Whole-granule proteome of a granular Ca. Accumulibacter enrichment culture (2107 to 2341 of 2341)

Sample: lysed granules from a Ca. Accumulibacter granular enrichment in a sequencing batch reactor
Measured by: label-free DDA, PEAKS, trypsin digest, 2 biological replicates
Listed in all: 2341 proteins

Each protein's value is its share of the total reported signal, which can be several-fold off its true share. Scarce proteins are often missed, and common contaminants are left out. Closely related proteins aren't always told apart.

{"Id": "BvO1_Prokka_20740", "Name": "Alpha-keto acid-binding periplasmic protein TakP", "Share (ppm)": 3.2}
{"Id": "BvO1_Prokka_128610", "Name": "Propionate--CoA ligase", "Share (ppm)": 3.2}
{"Id": "BvO1_Prokka_17175", "Name": "Citrate synthase", "Share (ppm)": 3.2}
{"Id": "BvO1_Prokka_105370", "Name": "Peptidyl-lysine N-acetyltransferase Pat", "Share (ppm)": 3.1}
{"Id": "BvO1_Prokka_107629", "Name": "Putative teichuronic acid biosynthesis glycosyltransferase TuaG", "Share (ppm)": 3.1}
{"Id": "BvO3_Prokka_162266", "Name": "3-hydroxyacyl-[acyl-carrier-protein] dehydratase FabZ", "Share (ppm)": 3.1}
{"Id": "BvO1_Prokka_80194", "Name": "hypothetical protein", "Share (ppm)": 3.1}
{"Id": "BvO1_Prokka_46647", "Name": "Proteases secretion protein PrtF", "Share (ppm)": 3.1}
{"Id": "BvO1_Prokka_12036", "Name": "Ribonuclease H", "Share (ppm)": 3}
{"Id": "BvO1_Prokka_63642", "Name": "Glutathione-binding protein GsiB", "Share (ppm)": 3}
{"Id": "BvO1_Prokka_48438", "Name": "Fimbrial assembly protein PilQ", "Share (ppm)": 3}
{"Id": "BvO1_Prokka_04059", "Name": "50S ribosomal protein L4", "Share (ppm)": 3}
{"Id": "BvO1_Prokka_32230", "Name": "Propionyl-CoA carboxylase beta chain", "Share (ppm)": 3}
{"Id": "BvO3_Prokka_167167", "Name": "TonB-dependent receptor SusC", "Share (ppm)": 3}
{"Id": "BvO3_Prokka_94169", "Name": "30S ribosomal protein S15", "Share (ppm)": 3}
{"Id": "BvO1_Prokka_127799", "Name": "Succinyl-CoA:3-ketoacid coenzyme A transferase subunit B", "Share (ppm)": 2.9}
{"Id": "BvO1_Prokka_27592", "Name": "Chaperone protein DnaK", "Share (ppm)": 2.9}
{"Id": "BvO1_Prokka_65613", "Name": "Citrate synthase 1", "Share (ppm)": 2.9}
{"Id": "BvO2_Prokka_41614", "Name": "50S ribosomal protein L7/L12", "Share (ppm)": 2.9}
{"Id": "BvO1_Prokka_68622", "Name": "50S ribosomal protein L7/L12", "Share (ppm)": 2.9}
{"Id": "BvO4_Prokka_15246", "Name": "50S ribosomal protein L7/L12", "Share (ppm)": 2.9}
{"Id": "BvO3_Prokka_106822", "Name": "50S ribosomal protein L7/L12", "Share (ppm)": 2.9}
{"Id": "BvO4_Prokka_100075", "Name": "Polyribonucleotide nucleotidyltransferase", "Share (ppm)": 2.9}
{"Id": "BvO1_Prokka_12138", "Name": "Iron-binding protein IscA", "Share (ppm)": 2.8}
{"Id": "BvO3_Prokka_49746", "Name": "Biopolymer transport protein ExbB", "Share (ppm)": 2.8}
{"Id": "BvO2_Prokka_27891", "Name": "Biopolymer transport protein ExbB", "Share (ppm)": 2.8}
{"Id": "BvO2_Prokka_84924", "Name": "Transcription termination/antitermination protein NusG", "Share (ppm)": 2.8}
{"Id": "BvO1_Prokka_28112", "Name": "Phosphomethylpyrimidine synthase", "Share (ppm)": 2.8}
{"Id": "BvO3_Prokka_62953", "Name": "Methylmalonyl-CoA mutase", "Share (ppm)": 2.8}
{"Id": "BvO3_Prokka_173839", "Name": "Methylmalonyl-CoA mutase", "Share (ppm)": 2.8}
{"Id": "BvO1_Prokka_27716", "Name": "Hemagglutinin/proteinase", "Share (ppm)": 2.8}
{"Id": "BvO1_Prokka_54726", "Name": "Outer membrane porin protein 32", "Share (ppm)": 2.8}
{"Id": "BvO1_Prokka_91889", "Name": "hypothetical protein", "Share (ppm)": 2.8}
{"Id": "BvO1_Prokka_19830", "Name": "hypothetical protein", "Share (ppm)": 2.8}
{"Id": "BvO1_Prokka_35300", "Name": "putative signaling protein", "Share (ppm)": 2.8}
{"Id": "BvO3_Prokka_132049", "Name": "ATP synthase subunit beta", "Share (ppm)": 2.7}
{"Id": "BvO1_Prokka_36050", "Name": "3.6.1.22~~~nudC~~~NADH pyrophosphatase", "Share (ppm)": 2.7}
{"Id": "BvO1_Prokka_11854", "Name": "UDP-N-acetylglucosamine 2-epimerase", "Share (ppm)": 2.7}
{"Id": "BvO1_Prokka_22401", "Name": "hypothetical protein", "Share (ppm)": 2.7}
{"Id": "BvO1_Prokka_15209", "Name": "Pesticin receptor", "Share (ppm)": 2.7}
{"Id": "BvO1_Prokka_77446", "Name": "hypothetical protein", "Share (ppm)": 2.7}
{"Id": "BvO1_Prokka_118517", "Name": "Protein phosphatase PrpC", "Share (ppm)": 2.7}
{"Id": "BvO1_Prokka_122744", "Name": "Metalloprotease TldD", "Share (ppm)": 2.7}
{"Id": "BvO3_Prokka_156326", "Name": "S-adenosylmethionine synthase", "Share (ppm)": 2.7}
{"Id": "BvO3_Prokka_66341", "Name": "NAD-specific glutamate dehydrogenase", "Share (ppm)": 2.7}
{"Id": "BvO1_Prokka_07042", "Name": "Cation-transporting ATPase pma1", "Share (ppm)": 2.7}
{"Id": "BvO1_Prokka_23327", "Name": "30S ribosomal protein S3", "Share (ppm)": 2.6}
{"Id": "BvO1_Prokka_100273", "Name": "50S ribosomal protein L7/L12", "Share (ppm)": 2.6}
{"Id": "BvO1_Prokka_73105", "Name": "Succinate--CoA ligase", "Share (ppm)": 2.6}
{"Id": "BvO1_Prokka_36876", "Name": "putative 2 3-bisphosphoglycerate-independent phosphoglycerate mutase", "Share (ppm)": 2.6}
{"Id": "BvO2_Prokka_05184", "Name": "Thiol-disulfide oxidoreductase ResA", "Share (ppm)": 2.6}
{"Id": "BvO4_Prokka_81708", "Name": "Sulfide dehydrogenase subunit alpha", "Share (ppm)": 2.6}
{"Id": "BvO1_Prokka_79390", "Name": "30S ribosomal protein S11", "Share (ppm)": 2.6}
{"Id": "BvO1_Prokka_77589", "Name": "hypothetical protein", "Share (ppm)": 2.6}
{"Id": "BvO1_Prokka_20517", "Name": "NADH-ubiquinone oxidoreductase 75 kDa subunit mitochondrial", "Share (ppm)": 2.5}
{"Id": "BvO1_Prokka_100618", "Name": "Glyceraldehyde-3-phosphate dehydrogenase", "Share (ppm)": 2.5}
{"Id": "BvO1_Prokka_78406", "Name": "Signal transduction histidine-protein kinase AtoS", "Share (ppm)": 2.5}
{"Id": "BvO1_Prokka_31787", "Name": "Methionine synthase", "Share (ppm)": 2.5}
{"Id": "BvO1_Prokka_03374", "Name": "Adenylate cyclase", "Share (ppm)": 2.5}
{"Id": "BvO1_Prokka_54507", "Name": "Adenosylcobinamide-GDP ribazoletransferase", "Share (ppm)": 2.5}
{"Id": "BvO4_Prokka_74960", "Name": "Acetyl-coenzyme A synthetase", "Share (ppm)": 2.5}
{"Id": "BvO1_Prokka_54326", "Name": "2-methylcitrate dehydratase", "Share (ppm)": 2.5}
{"Id": "BvO1_Prokka_64170", "Name": "hypothetical protein", "Share (ppm)": 2.4}
{"Id": "BvO4_Prokka_99652", "Name": "Vitamin B12 transporter BtuB", "Share (ppm)": 2.3}
{"Id": "BvO1_Prokka_77467", "Name": "Glutamate--tRNA ligase", "Share (ppm)": 2.3}
{"Id": "BvO1_Prokka_104924", "Name": "DNA-directed RNA polymerase subunit alpha", "Share (ppm)": 2.3}
{"Id": "BvO1_Prokka_46435", "Name": "Vi polysaccharide biosynthesis protein VipB/TviC", "Share (ppm)": 2.3}
{"Id": "BvO1_Prokka_41097", "Name": "30S ribosomal protein S6", "Share (ppm)": 2.3}
{"Id": "BvO1_Prokka_81597", "Name": "Elongation factor Ts", "Share (ppm)": 2.3}
{"Id": "BvO1_Prokka_88318", "Name": "hypothetical protein", "Share (ppm)": 2.3}
{"Id": "BvO2_Prokka_16005", "Name": "hypothetical protein", "Share (ppm)": 2.3}
{"Id": "BvO1_Prokka_18661", "Name": "Formate dehydrogenase subunit alpha", "Share (ppm)": 2.3}
{"Id": "BvO1_Prokka_05079", "Name": "hypothetical protein", "Share (ppm)": 2.3}
{"Id": "BvO1_Prokka_23061", "Name": "Short-chain-enoyl-CoA hydratase", "Share (ppm)": 2.2}
{"Id": "BvO1_Prokka_40424", "Name": "putative RuBisCO transcriptional regulator", "Share (ppm)": 2.2}
{"Id": "BvO4_Prokka_52651", "Name": "Glutamine synthetase", "Share (ppm)": 2.2}
{"Id": "BvO3_Prokka_141499", "Name": "Glutamine synthetase", "Share (ppm)": 2.2}
{"Id": "BvO3_Prokka_138187", "Name": "Glutamine synthetase", "Share (ppm)": 2.2}
{"Id": "BvO1_Prokka_84069", "Name": "Succinyl-CoA:3-ketoacid coenzyme A transferase subunit B", "Share (ppm)": 2.2}
{"Id": "BvO1_Prokka_54761", "Name": "Vitamin B12-dependent ribonucleoside-diphosphate reductase", "Share (ppm)": 2.1}
{"Id": "BvO1_Prokka_63736", "Name": "Chaperone protein DnaK", "Share (ppm)": 2.1}
{"Id": "BvO2_Prokka_36294", "Name": "putative peptidase y4nA", "Share (ppm)": 2.1}
{"Id": "BvO1_Prokka_11740", "Name": "putative peptidase y4nA", "Share (ppm)": 2.1}
{"Id": "BvO1_Prokka_127724", "Name": "Glyceraldehyde-3-phosphate dehydrogenase", "Share (ppm)": 2.1}
{"Id": "BvO1_Prokka_78644", "Name": "hypothetical protein", "Share (ppm)": 2.1}
{"Id": "BvO1_Prokka_20368", "Name": "Propionyl-CoA carboxylase alpha chain mitochondrial", "Share (ppm)": 2.1}
{"Id": "BvO1_Prokka_62038", "Name": "2 3 4 5-tetrahydropyridine-2 6-dicarboxylate N-succinyltransferase", "Share (ppm)": 2}
{"Id": "BvO1_Prokka_120261", "Name": "Acyl-CoA synthetase short-chain family member 3 mitochondrial", "Share (ppm)": 2}
{"Id": "BvO1_Prokka_11314", "Name": "Aconitate hydratase B", "Share (ppm)": 1.9}
{"Id": "BvO1_Prokka_07683", "Name": "hypothetical protein", "Share (ppm)": 1.9}
{"Id": "BvO1_Prokka_122662", "Name": "Metacaspase-1A", "Share (ppm)": 1.9}
{"Id": "BvO1_Prokka_73689", "Name": "hypothetical protein", "Share (ppm)": 1.9}
{"Id": "BvO4_Prokka_73193", "Name": "hypothetical protein", "Share (ppm)": 1.9}
{"Id": "BvO1_Prokka_95815", "Name": "hypothetical protein", "Share (ppm)": 1.9}
{"Id": "BvO1_Prokka_91769", "Name": "Dihydrolipoyl dehydrogenase", "Share (ppm)": 1.8}
{"Id": "BvO1_Prokka_98522", "Name": "Malyl-CoA/beta-methylmalyl-CoA/citramalyl-CoA lyase", "Share (ppm)": 1.8}
{"Id": "BvO1_Prokka_13967", "Name": "Type IV pilus biogenesis factor PilY1", "Share (ppm)": 1.8}
{"Id": "BvO1_Prokka_70442", "Name": "Biopolymer transport protein ExbB", "Share (ppm)": 1.8}
{"Id": "BvO1_Prokka_41688", "Name": "Dihydrolipoyl dehydrogenase", "Share (ppm)": 1.8}
{"Id": "BvO1_Prokka_100151", "Name": "Dihydrolipoyl dehydrogenase", "Share (ppm)": 1.8}
{"Id": "BvO1_Prokka_34550", "Name": "Vitamin B12 transporter BtuB", "Share (ppm)": 1.7}
{"Id": "BvO1_Prokka_109147", "Name": "Ribosomal silencing factor RsfS", "Share (ppm)": 1.7}
{"Id": "BvO1_Prokka_75581", "Name": "Ribosomal silencing factor RsfS", "Share (ppm)": 1.7}
{"Id": "BvO1_Prokka_11379", "Name": "Cell division protein ZapA", "Share (ppm)": 1.7}
{"Id": "BvO1_Prokka_107878", "Name": "Elongation factor Tu", "Share (ppm)": 1.7}
{"Id": "BvO1_Prokka_23836", "Name": "Integrase", "Share (ppm)": 1.7}
{"Id": "BvO1_Prokka_20979", "Name": "Lactoylglutathione lyase", "Share (ppm)": 1.7}
{"Id": "BvO4_Prokka_149700", "Name": "hypothetical protein", "Share (ppm)": 1.6}
{"Id": "BvO1_Prokka_09402", "Name": "Tryptophan synthase beta chain", "Share (ppm)": 1.6}
{"Id": "BvO3_Prokka_59219", "Name": "Chaperone protein DnaK", "Share (ppm)": 1.6}
{"Id": "BvO2_Prokka_55493", "Name": "Glyceraldehyde-3-phosphate dehydrogenase", "Share (ppm)": 1.6}
{"Id": "BvO1_Prokka_97571", "Name": "Polyribonucleotide nucleotidyltransferase", "Share (ppm)": 1.5}
{"Id": "BvO1_Prokka_55795", "Name": "Polyribonucleotide nucleotidyltransferase", "Share (ppm)": 1.5}
{"Id": "BvO1_Prokka_97131", "Name": "50S ribosomal protein L11", "Share (ppm)": 1.5}
{"Id": "BvO1_Prokka_41545", "Name": "50S ribosomal protein L11", "Share (ppm)": 1.5}
{"Id": "BvO3_Prokka_22265", "Name": "50S ribosomal protein L11", "Share (ppm)": 1.5}
{"Id": "BvO1_Prokka_43982", "Name": "hypothetical protein", "Share (ppm)": 1.5}
{"Id": "BvO4_Prokka_117439", "Name": "Starch-binding protein SusD", "Share (ppm)": 1.5}
{"Id": "BvO1_Prokka_07776", "Name": "UvrABC system protein A", "Share (ppm)": 1.5}
{"Id": "BvO3_Prokka_150232", "Name": "ATP synthase subunit alpha", "Share (ppm)": 1.5}
{"Id": "BvO1_Prokka_08028", "Name": "Neutral endopeptidase", "Share (ppm)": 1.5}
{"Id": "BvO2_Prokka_121881", "Name": "Methylmalonyl-CoA mutase", "Share (ppm)": 1.5}
{"Id": "BvO1_Prokka_54037", "Name": "50S ribosomal protein L16", "Share (ppm)": 1.5}
{"Id": "BvO1_Prokka_83237", "Name": "Adenylosuccinate synthetase", "Share (ppm)": 1.4}
{"Id": "BvO1_Prokka_67848", "Name": "Vitamin B12 transporter BtuB", "Share (ppm)": 1.4}
{"Id": "BvO3_Prokka_39020", "Name": "Vitamin B12 transporter BtuB", "Share (ppm)": 1.4}
{"Id": "BvO1_Prokka_54150", "Name": "Vitamin B12 transporter BtuB", "Share (ppm)": 1.4}
{"Id": "BvO1_Prokka_49395", "Name": "Methylmalonyl-CoA mutase large subunit", "Share (ppm)": 1.4}
{"Id": "BvO3_Prokka_143051", "Name": "Outer membrane porin F", "Share (ppm)": 1.4}
{"Id": "BvO1_Prokka_56582", "Name": "putative zinc-type alcohol dehydrogenase-like protein YogA", "Share (ppm)": 1.4}
{"Id": "BvO1_Prokka_87761", "Name": "putative enoyl-CoA hydratase", "Share (ppm)": 1.3}
{"Id": "BvO1_Prokka_22260", "Name": "Ubiquinone biosynthesis O-methyltransferase", "Share (ppm)": 1.3}
{"Id": "BvO1_Prokka_41399", "Name": "Alkyl hydroperoxide reductase C", "Share (ppm)": 1.3}
{"Id": "BvO1_Prokka_46365", "Name": "Deoxyribodipyrimidine photo-lyase", "Share (ppm)": 1.3}
{"Id": "BvO1_Prokka_16754", "Name": "hypothetical protein", "Share (ppm)": 1.3}
{"Id": "BvO4_Prokka_111803", "Name": "Translation initiation factor IF-2", "Share (ppm)": 1.3}
{"Id": "BvO2_Prokka_40531", "Name": "Translation initiation factor IF-2", "Share (ppm)": 1.3}
{"Id": "BvO4_Prokka_62586", "Name": "Translation initiation factor IF-2", "Share (ppm)": 1.3}
{"Id": "BvO2_Prokka_35907", "Name": "~~~ftsA~~~Cell division protein FtsA", "Share (ppm)": 1.3}
{"Id": "BvO1_Prokka_18454", "Name": "Serine-aspartate repeat-containing protein D", "Share (ppm)": 1.3}
{"Id": "BvO1_Prokka_34203", "Name": "Electron transfer flavoprotein-ubiquinone oxidoreductase", "Share (ppm)": 1.3}
{"Id": "BvO1_Prokka_95577", "Name": "1 4-alpha-glucan branching enzyme GlgB", "Share (ppm)": 1.3}
{"Id": "BvO1_Prokka_05998", "Name": "Potassium binding protein Kbp", "Share (ppm)": 1.2}
{"Id": "BvO1_Prokka_36052", "Name": "Motility protein B", "Share (ppm)": 1.2}
{"Id": "BvO1_Prokka_41322", "Name": "Type IV pilus biogenesis factor PilY1", "Share (ppm)": 1.2}
{"Id": "BvO1_Prokka_64220", "Name": "hypothetical protein", "Share (ppm)": 1.2}
{"Id": "BvO1_Prokka_42353", "Name": "ATP synthase subunit beta", "Share (ppm)": 1.2}
{"Id": "BvO3_Prokka_02599", "Name": "50S ribosomal protein L5", "Share (ppm)": 1.2}
{"Id": "BvO1_Prokka_31652", "Name": "50S ribosomal protein L5", "Share (ppm)": 1.2}
{"Id": "BvO4_Prokka_39262", "Name": "50S ribosomal protein L5", "Share (ppm)": 1.2}
{"Id": "BvO3_Prokka_43008", "Name": "hypothetical protein", "Share (ppm)": 1.2}
{"Id": "BvO2_Prokka_42341", "Name": "TonB-dependent receptor SusC", "Share (ppm)": 1.2}
{"Id": "BvO3_Prokka_46820", "Name": "30S ribosomal protein S2", "Share (ppm)": 1.2}
{"Id": "BvO1_Prokka_89384", "Name": "ATP synthase subunit alpha", "Share (ppm)": 1.1}
{"Id": "BvO3_Prokka_150755", "Name": "ATP synthase subunit alpha", "Share (ppm)": 1.1}
{"Id": "BvO4_Prokka_159534", "Name": "ATP synthase subunit alpha", "Share (ppm)": 1.1}
{"Id": "BvO1_Prokka_128074", "Name": "Serine hydroxymethyltransferase", "Share (ppm)": 1.1}
{"Id": "BvO3_Prokka_93499", "Name": "Serine hydroxymethyltransferase", "Share (ppm)": 1.1}
{"Id": "BvO1_Prokka_116942", "Name": "hypothetical protein", "Share (ppm)": 1.1}
{"Id": "BvO1_Prokka_69732", "Name": "Polyribonucleotide nucleotidyltransferase", "Share (ppm)": 1.1}
{"Id": "BvO4_Prokka_44984", "Name": "GTP-binding protein TypA/BipA", "Share (ppm)": 1.1}
{"Id": "BvO3_Prokka_01350", "Name": "Succinyl-CoA:3-ketoacid coenzyme A transferase subunit A", "Share (ppm)": 1}
{"Id": "BvO1_Prokka_125265", "Name": "Succinyl-CoA:3-ketoacid coenzyme A transferase subunit A", "Share (ppm)": 1}
{"Id": "BvO1_Prokka_84068", "Name": "Succinyl-CoA:3-ketoacid coenzyme A transferase subunit A", "Share (ppm)": 1}
{"Id": "BvO1_Prokka_01896", "Name": "Chaperone protein ClpB", "Share (ppm)": 1}
{"Id": "BvO1_Prokka_65633", "Name": "Propionyl-CoA carboxylase beta chain", "Share (ppm)": 1}
{"Id": "BvO3_Prokka_97081", "Name": "Pesticin receptor", "Share (ppm)": 1}
{"Id": "BvO2_Prokka_30533", "Name": "DNA-directed RNA polymerase subunit beta", "Share (ppm)": 1}
{"Id": "BvO1_Prokka_35271", "Name": "Type IV pilus assembly protein TapB", "Share (ppm)": 0.99}
{"Id": "BvO4_Prokka_155852", "Name": "Malate dehydrogenase", "Share (ppm)": 0.97}
{"Id": "BvO2_Prokka_75781", "Name": "DNA-directed RNA polymerase subunit alpha", "Share (ppm)": 0.97}
{"Id": "BvO1_Prokka_31235", "Name": "UTP--glucose-1-phosphate uridylyltransferase", "Share (ppm)": 0.97}
{"Id": "BvO1_Prokka_19983", "Name": "RutC family protein in vnfA 5'region", "Share (ppm)": 0.96}
{"Id": "BvO1_Prokka_23414", "Name": "RutC family protein in vnfA 5'region", "Share (ppm)": 0.96}
{"Id": "BvO1_Prokka_42884", "Name": "RutC family protein in vnfA 5'region", "Share (ppm)": 0.96}
{"Id": "BvO4_Prokka_55988", "Name": "Propionyl-CoA carboxylase alpha chain mitochondrial", "Share (ppm)": 0.93}
{"Id": "BvO1_Prokka_20541", "Name": "Transcription termination/antitermination protein NusG", "Share (ppm)": 0.92}
{"Id": "BvO4_Prokka_101775", "Name": "Transcription termination/antitermination protein NusG", "Share (ppm)": 0.92}
{"Id": "BvO3_Prokka_161691", "Name": "TonB-dependent receptor SusC", "Share (ppm)": 0.92}
{"Id": "BvO3_Prokka_131035", "Name": "Enolase", "Share (ppm)": 0.89}
{"Id": "BvO1_Prokka_10812", "Name": "Enolase", "Share (ppm)": 0.89}
{"Id": "BvO1_Prokka_108091", "Name": "3-oxoacyl-[acyl-carrier-protein] reductase FabG", "Share (ppm)": 0.88}
{"Id": "BvO1_Prokka_58834", "Name": "Adenosine kinase", "Share (ppm)": 0.88}
{"Id": "BvO1_Prokka_123002", "Name": "Glucose-1-phosphate adenylyltransferase", "Share (ppm)": 0.86}
{"Id": "BvO1_Prokka_11858", "Name": "hypothetical protein", "Share (ppm)": 0.86}
{"Id": "BvO1_Prokka_93286", "Name": "Methanol dehydrogenase activator", "Share (ppm)": 0.84}
{"Id": "BvO1_Prokka_25498", "Name": "hypothetical protein", "Share (ppm)": 0.82}
{"Id": "BvO4_Prokka_114825", "Name": "NAD-specific glutamate dehydrogenase", "Share (ppm)": 0.8}
{"Id": "BvO2_Prokka_121895", "Name": "Dihydrolipoyl dehydrogenase", "Share (ppm)": 0.78}
{"Id": "BvO4_Prokka_149097", "Name": "DNA-directed RNA polymerase subunit beta'", "Share (ppm)": 0.77}
{"Id": "BvO1_Prokka_68624", "Name": "DNA-directed RNA polymerase subunit beta'", "Share (ppm)": 0.77}
{"Id": "BvO1_Prokka_80627", "Name": "C4-dicarboxylate-binding periplasmic protein DctP", "Share (ppm)": 0.77}
{"Id": "BvO1_Prokka_63371", "Name": "Long-chain-fatty-acid--CoA ligase", "Share (ppm)": 0.75}
{"Id": "BvO2_Prokka_102903", "Name": "Acetolactate synthase isozyme 1 large subunit", "Share (ppm)": 0.74}
{"Id": "BvO2_Prokka_91137", "Name": "Iron uptake protein A1", "Share (ppm)": 0.73}
{"Id": "BvO1_Prokka_78390", "Name": "Glutamate synthase large subunit-like protein YerD", "Share (ppm)": 0.73}
{"Id": "BvO1_Prokka_71452", "Name": "Colicin I receptor", "Share (ppm)": 0.7}
{"Id": "BvO1_Prokka_111208", "Name": "NADH-quinone oxidoreductase subunit D", "Share (ppm)": 0.7}
{"Id": "BvO1_Prokka_20893", "Name": "Cold shock-like protein CspA", "Share (ppm)": 0.65}
{"Id": "BvO3_Prokka_12241", "Name": "30S ribosomal protein S6", "Share (ppm)": 0.64}
{"Id": "BvO2_Prokka_111014", "Name": "30S ribosomal protein S6", "Share (ppm)": 0.64}
{"Id": "BvO1_Prokka_60489", "Name": "Carbamoyl-phosphate synthase large chain", "Share (ppm)": 0.64}
{"Id": "BvO2_Prokka_60998", "Name": "Glucose-1-phosphate thymidylyltransferase", "Share (ppm)": 0.64}
{"Id": "BvO1_Prokka_20465", "Name": "Nitrous-oxide reductase", "Share (ppm)": 0.63}
{"Id": "BvO1_Prokka_26175", "Name": "50S ribosomal protein L14", "Share (ppm)": 0.62}
{"Id": "BvO1_Prokka_106505", "Name": "hypothetical protein", "Share (ppm)": 0.61}
{"Id": "BvO1_Prokka_94579", "Name": "UDP-N-acetylenolpyruvoylglucosamine reductase", "Share (ppm)": 0.59}
{"Id": "BvO2_Prokka_59786", "Name": "UDP-N-acetylenolpyruvoylglucosamine reductase", "Share (ppm)": 0.59}
{"Id": "BvO1_Prokka_101334", "Name": "3.4.-.-~~~bepA~~~Beta-barrel assembly-enhancing protease", "Share (ppm)": 0.58}
{"Id": "BvO1_Prokka_19735", "Name": "3-hydroxylaminophenol mutase", "Share (ppm)": 0.58}
{"Id": "BvO2_Prokka_48735", "Name": "ATP synthase gamma chain", "Share (ppm)": 0.54}
{"Id": "BvO1_Prokka_36000", "Name": "Succinate--CoA ligase", "Share (ppm)": 0.53}
{"Id": "BvO1_Prokka_02357", "Name": "hypothetical protein", "Share (ppm)": 0.52}
{"Id": "BvO1_Prokka_105235", "Name": "Biotin carboxylase", "Share (ppm)": 0.51}
{"Id": "BvO1_Prokka_125102", "Name": "hypothetical protein", "Share (ppm)": 0.51}
{"Id": "BvO3_Prokka_118678", "Name": "Isocitrate lyase", "Share (ppm)": 0.5}
{"Id": "BvO3_Prokka_25534", "Name": "Elongation factor G", "Share (ppm)": 0.49}
{"Id": "BvO4_Prokka_96516", "Name": "Propionyl-CoA carboxylase beta chain", "Share (ppm)": 0.49}
{"Id": "BvO1_Prokka_11832", "Name": "hypothetical protein", "Share (ppm)": 0.49}
{"Id": "BvO1_Prokka_71803", "Name": "putative aminopeptidase 2", "Share (ppm)": 0.48}
{"Id": "BvO1_Prokka_46933", "Name": "Dihydroxy-acid dehydratase", "Share (ppm)": 0.44}
{"Id": "BvO1_Prokka_31171", "Name": "NADH-ubiquinone oxidoreductase 75 kDa subunit", "Share (ppm)": 0.43}
{"Id": "BvO3_Prokka_19423", "Name": "ATP synthase subunit alpha", "Share (ppm)": 0.42}
{"Id": "BvO1_Prokka_46463", "Name": "ATP synthase subunit alpha", "Share (ppm)": 0.42}
{"Id": "BvO1_Prokka_59855", "Name": "Formate dehydrogenase subunit alpha", "Share (ppm)": 0.4}
{"Id": "BvO1_Prokka_85122", "Name": "Vibriobactin receptor", "Share (ppm)": 0.39}
{"Id": "BvO1_Prokka_83613", "Name": "Glyceraldehyde-3-phosphate dehydrogenase", "Share (ppm)": 0.38}
{"Id": "BvO1_Prokka_71509", "Name": "Nitrogen regulatory protein P-II", "Share (ppm)": 0.35}
{"Id": "BvO1_Prokka_75378", "Name": "Branched-chain-amino-acid aminotransferase", "Share (ppm)": 0.35}
{"Id": "BvO1_Prokka_36858", "Name": "C4-dicarboxylate-binding periplasmic protein DctP", "Share (ppm)": 0.32}
{"Id": "BvO4_Prokka_160018", "Name": "Citrate synthase", "Share (ppm)": 0.31}
{"Id": "BvO3_Prokka_113791", "Name": "Pyruvate phosphate dikinase", "Share (ppm)": 0.29}
{"Id": "BvO4_Prokka_40071", "Name": "Aspartate--tRNA ligase", "Share (ppm)": 0.27}
{"Id": "BvO1_Prokka_129511", "Name": "Methylmalonyl-CoA mutase", "Share (ppm)": 0.23}
{"Id": "BvO1_Prokka_28761", "Name": "Malate synthase glyoxysomal", "Share (ppm)": 0.13}